## TIAL1, RRM domain-containing protein, Gallus gallus

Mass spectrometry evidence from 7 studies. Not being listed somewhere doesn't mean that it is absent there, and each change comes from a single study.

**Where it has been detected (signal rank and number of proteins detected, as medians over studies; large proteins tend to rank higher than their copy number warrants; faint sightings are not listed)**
* bursa of Fabricius (Gallus gallus with Reticuloendotheliosis virus) | no. 720 of 5600 (1 study)
* chondrogenic micromass culture | no. 1200 of 5900 (1 study)
* brain | no. 1400 of 6300 (1 study)
* DT40 cells | no. 1200 of 4100 (1 study)
* liver | no. 1900 of 5300 (1 study)
* midbrain | no. 2100 of 5800 (1 study)

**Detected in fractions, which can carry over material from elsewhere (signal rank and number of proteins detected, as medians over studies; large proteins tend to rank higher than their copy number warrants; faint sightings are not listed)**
* DT40 cells, chromatin | no. 500 of 4200 (1 study)

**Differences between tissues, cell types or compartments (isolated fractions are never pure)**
* migrasomes (collagen) vs cell body [Gallus gallus embryo cells]: 1.6x lower (n=3)
* migrasomes (trypsin) vs cell body [Gallus gallus embryo cells]: 1.7x lower (n=2)